EMCN, Endomucin in Homo sapiens

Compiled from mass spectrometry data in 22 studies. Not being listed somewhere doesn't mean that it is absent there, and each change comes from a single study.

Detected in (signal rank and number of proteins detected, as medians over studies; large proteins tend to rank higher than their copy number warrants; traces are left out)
glomeruli: no. 320 of 790 (1 study)
urine: no. 750 of 2000 (4 studies, 470 to 1600)
kidney cortex: no. 2100 of 6200 (1 study)
dermal lymphatic endothelial cells: no. 2300 of 4600 (1 study)
lung: no. 2600 of 5900 (2 studies, 640 to 4500)
kidney: no. 1900 of 3200 (1 study)
cardiac endothelial cells: no. 3600 of 8400 (1 study)
blood outgrowth endothelial cells: no. 4200 of 8300 (1 study)
kidney endothelial cells: no. 4600 of 8500 (1 study)
liver endothelial cells: no. 4700 of 8400 (1 study)
endothelial colony forming cells: no. 4700 of 8300 (1 study)
HUVEC: no. 5000 of 8500 (1 study)
aortic endothelial cells: no. 5100 of 8600 (1 study)
lung endothelial cells: no. 5100 of 8500 (1 study)

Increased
human A673 Ewing sarcoma cells with doxycycline-inducible EWSR1-FLI1 shRNA | doxycycline-induced EWSR1-FLI1 knockdown vs untreated | 9.4× (n=3)
human RD-ES Ewing sarcoma cells with doxycycline-inducible EWSR1-FLI1 shRNA | doxycycline-induced EWSR1-FLI1 knockdown vs untreated | 1.9× (n=3)

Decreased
human HFFF-TERT fibroblasts, cell-surface glycoprotein enrichment | vaccinia virus infection (18 h) vs mock | 1.7× (n=2)
early-stage non-small cell lung cancer tumours | squamous cell carcinoma vs adenocarcinoma | 1.5× (n=32)
early-stage non-small cell lung cancer tumours | large cell carcinoma vs adenocarcinoma | 1.9× (n=22)
human OMM2.5 uveal melanoma cells expressing Cas9 with a doxycycline-inducible CDS2 sgRNA | doxycycline-induced CDS2 knockout vs DMSO vehicle | 2.8× (n=3)
primary human umbilical vein endothelial cells (HUVEC) | 1 mM glyoxal (48 h) vs untreated | 2.1× (n=4)
primary human umbilical vein endothelial cells (HUVEC) cultured in vitro | 1 mM glyoxal (48 h) vs untreated | 2.9× (n=4)
urine of adult people | CKD stage 5 vs CKD stage 1 | 8.1× (n=9)

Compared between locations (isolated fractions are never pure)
cortical brain tissue of healthy adult humans | isolated cerebral vessels vs bulk cortical tissue | quantified only in Isolated vessels (n=4)
Homo sapiens | immortalized HCMEC/D3 cells vs primary HBMVEC | 2.9× lower (n=3)

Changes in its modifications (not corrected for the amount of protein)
K244 ubiquitylation (GlyGly on lysine) (Q9ULC0): left atrial appendage tissue of patients undergoing cardiac valve surgery | atrial fibrillation vs sinus rhythm | 2.1× higher (n=3)
S247 phosphorylation (Q9ULC0): human cardiac myocytes (HCM) in culture | 10% serum (10 min) vs untreated | 6.4× higher (n=4)
S247 phosphorylation (Q9ULC0): human coronary artery endothelial cells in culture | VEGFA (5 min) vs untreated | quantified only in VEGFA 5 min (n=4)
S247 phosphorylation (Q9ULC0): human coronary artery endothelial cells in culture | VEGFA (15 min) vs untreated | quantified only in VEGFA 15 min (n=4)
T242 and/or T245 phosphorylation (Q9ULC0): human cardiac myocytes (HCM) in culture | 10% serum (10 min) vs untreated | 3.5× lower (n=4)